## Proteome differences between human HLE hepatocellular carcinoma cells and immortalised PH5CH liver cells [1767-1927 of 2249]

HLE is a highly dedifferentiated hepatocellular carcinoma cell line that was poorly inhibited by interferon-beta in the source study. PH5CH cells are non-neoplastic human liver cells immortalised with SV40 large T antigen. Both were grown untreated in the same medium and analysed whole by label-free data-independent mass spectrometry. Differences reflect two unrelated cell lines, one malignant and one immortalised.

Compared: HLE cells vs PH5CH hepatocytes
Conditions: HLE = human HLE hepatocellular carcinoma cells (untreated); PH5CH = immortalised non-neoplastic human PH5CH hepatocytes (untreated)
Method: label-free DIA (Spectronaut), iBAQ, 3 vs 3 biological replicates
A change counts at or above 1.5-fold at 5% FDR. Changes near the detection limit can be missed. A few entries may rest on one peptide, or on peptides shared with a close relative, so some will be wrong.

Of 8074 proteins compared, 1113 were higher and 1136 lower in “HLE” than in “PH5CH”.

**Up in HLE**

| Gene | Fold | Same direction in |
| --- | --- | --- |
| ZGPAT | 1.8x | 3/3 |
| SH2D4A | 1.8x | 3/3 |
| HNRNPUL1 | 1.8x | 3/3 |
| ADSL | 1.8x | 3/3 |
| RNF31 | 1.8x | 3/3 |
| DARS1 | 1.8x | 3/3 |
| NAB2 | 1.8x | 3/3 |
| SCD5 | 1.8x | 3/3 |
| PFN2 | 1.8x | 3/3 |
| UAP1 | 1.8x | 3/3 |
| ZNF330 | 1.8x | 3/3 |
| DHX35 | 1.8x | 3/3 |
| HTRA3 | 1.8x | 3/3 |
| PAK1IP1 | 1.8x | 3/3 |
| FRMD4A | 1.8x | 3/3 |
| MEN1 | 1.8x | 3/3 |
| POMGNT2 | 1.8x | 3/3 |
| VASN | 1.8x | 3/3 |
| CDC7 | 1.8x | 3/3 |
| SLC25A18 | 1.8x | 3/3 |
| FRG1 | 1.8x | 3/3 |
| IMP3 | 1.8x | 3/3 |
| MEMO1 | 1.8x | 3/3 |
| ATPAF1 | 1.8x | 3/3 |
| SLC25A3 | 1.8x | 3/3 |
| TDRD7 | 1.8x | 3/3 |
| SMAD3 | 1.8x | 3/3 |
| NOP53 | 1.8x | 3/3 |
| PRCP | 1.8x | 3/3 |
| SMARCC1 | 1.8x | 3/3 |
| TRIM3 | 1.8x | 3/3 |
| PPP2R5E | 1.8x | 3/3 |
| OGFOD1 | 1.8x | 3/3 |
| EED | 1.8x | 3/3 |
| MIOS | 1.8x | 3/3 |
| TAOK3 | 1.8x | 3/3 |
| EIF6 | 1.7x | 3/3 |
| CCDC25 | 1.7x | 3/3 |
| PHKB | 1.7x | 3/3 |
| MYOF | 1.7x | 3/3 |
| SH3GLB1 | 1.7x | 3/3 |
| MICALL1 | 1.7x | 3/3 |
| KATNAL1 | 1.7x | 3/3 |
| SUV39H1 | 1.7x | 3/3 |
| ERI3 | 1.7x | 3/3 |
| P3H2 | 1.7x | 3/3 |
| C5orf24 | 1.7x | 3/3 |
| DNAJA2 | 1.7x | 3/3 |
| CRTAP | 1.7x | 3/3 |
| ATF7 | 1.7x | 3/3 |
| MFGE8 | 1.7x | 3/3 |
| TBL3 | 1.7x | 3/3 |
| UBE2K | 1.7x | 3/3 |
| INO80C | 1.7x | 3/3 |
| CDK5RAP3 | 1.7x | 3/3 |
| TBCEL | 1.7x | 3/3 |
| MAPK1 | 1.7x | 3/3 |
| PSMD6 | 1.7x | 3/3 |
| EIF2B3 | 1.7x | 3/3 |
| TGFB1I1 | 1.7x | 3/3 |
| CASK | 1.7x | 3/3 |
| CBX8 | 1.7x | 3/3 |
| FKBP2 | 1.7x | 3/3 |
| LETMD1 | 1.7x | 3/3 |
| CPEB4 | 1.7x | 3/3 |
| PGS1 | 1.7x | 3/3 |
| NOL10 | 1.7x | 3/3 |
| ELP2 | 1.7x | 3/3 |
| CARNMT1 | 1.7x | 3/3 |
| ECI2 | 1.7x | 3/3 |
| UBE2Z | 1.7x | 3/3 |
| ITPRID2 | 1.7x | 3/3 |
| NPLOC4 | 1.7x | 3/3 |
| STMN1 | 1.7x | 3/3 |
| ENO2 | 1.7x | 3/3 |
| STIM1 | 1.7x | 3/3 |
| VDAC1 | 1.7x | 3/3 |
| NDUFB7 | 1.7x | 3/3 |
| RAB24 | 1.7x | 3/3 |
| LOXL2 | 1.7x | 3/3 |
| PMS1 | 1.7x | 3/3 |

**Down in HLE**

| Gene | Fold | Same direction in |
| --- | --- | --- |
| PHF14 | 1.8x | 3/3 |
| PAWR | 1.8x | 3/3 |
| KBTBD2 | 1.8x | 3/3 |
| GPAT4 | 1.8x | 3/3 |
| RABL6 | 1.8x | 3/3 |
| VPS13A | 1.8x | 3/3 |
| PIN1 | 1.8x | 3/3 |
| HSPH1 | 1.7x | 3/3 |
| ACO2 | 1.7x | 3/3 |
| MRPS2 | 1.7x | 3/3 |
| FDPS | 1.7x | 3/3 |
| CTNNAL1 | 1.7x | 3/3 |
| DUSP23 | 1.7x | 2/2 |
| TECR | 1.7x | 3/3 |
| MRTFA | 1.7x | 3/3 |
| GSTP1 | 1.7x | 3/3 |
| SOD2 | 1.7x | 3/3 |
| MEAF6 | 1.7x | 3/3 |
| MGMT | 1.7x | 3/3 |
| PRC1 | 1.7x | 3/3 |
| SMC4 | 1.7x | 3/3 |
| RRP1B | 1.7x | 3/3 |
| ARL8A | 1.7x | 3/3 |
| TRMT10C | 1.7x | 3/3 |
| MIS12 | 1.7x | 3/3 |
| TARS3 | 1.7x | 3/3 |
| PCYT1A | 1.7x | 3/3 |
| GYS1 | 1.7x | 3/3 |
| TTC4 | 1.7x | 3/3 |
| NUSAP1 | 1.7x | 3/3 |
| CD47 | 1.7x | 3/3 |
| TPT1 | 1.7x | 3/3 |
| RAB3D | 1.7x | 3/3 |
| DCAF7 | 1.7x | 3/3 |
| CHD4 | 1.7x | 3/3 |
| RFX1 | 1.7x | 3/3 |
| SLC35E1 | 1.7x | 3/3 |
| SORD | 1.7x | 3/3 |
| ARHGEF18 | 1.7x | 3/3 |
| MTMR12 | 1.7x | 3/3 |
| BPGM | 1.7x | 3/3 |
| CAVIN2 | 1.7x | 3/3 |
| RABGEF1 | 1.7x | 3/3 |
| FKBP4 | 1.7x | 3/3 |
| SDE2 | 1.7x | 3/3 |
| CYP24A1 | 1.7x | 3/3 |
| CNOT4 | 1.7x | 3/3 |
| SLAIN2 | 1.7x | 3/3 |
| SCPEP1 | 1.7x | 3/3 |
| TDP1 | 1.7x | 3/3 |
| MAP2K1 | 1.7x | 3/3 |
| MCM3AP | 1.7x | 3/3 |
| CIZ1 | 1.7x | 3/3 |
| RCOR3 | 1.7x | 3/3 |
| MTPAP | 1.7x | 3/3 |
| CSNK1A1 | 1.7x | 3/3 |
| ANKS1A | 1.7x | 3/3 |
| PRKACA | 1.7x | 3/3 |
| TRIO | 1.7x | 3/3 |
| NFIA | 1.7x | 3/3 |
| COX19 | 1.7x | 3/3 |
| RFXAP | 1.7x | 3/3 |
| RAB8A | 1.7x | 3/3 |
| WDR76 | 1.7x | 3/3 |
| EBP | 1.7x | 3/3 |
| GLIPR2 | 1.7x | 3/3 |
| SDF2 | 1.7x | 3/3 |
| PHC3 | 1.7x | 3/3 |
| FMN2 | 1.7x | 3/3 |
| EIF4G1 | 1.7x | 3/3 |
| SPECC1L | 1.7x | 3/3 |
| TOPBP1 | 1.7x | 3/3 |
| TRAPPC6B | 1.7x | 3/3 |
| DPP9 | 1.7x | 3/3 |
| ECD | 1.7x | 3/3 |
| UCHL3 | 1.7x | 3/3 |
| EP400 | 1.7x | 3/3 |
| SUCLA2 | 1.7x | 3/3 |
| TMOD3 | 1.7x | 3/3 |
| RHEB | 1.7x | 3/3 |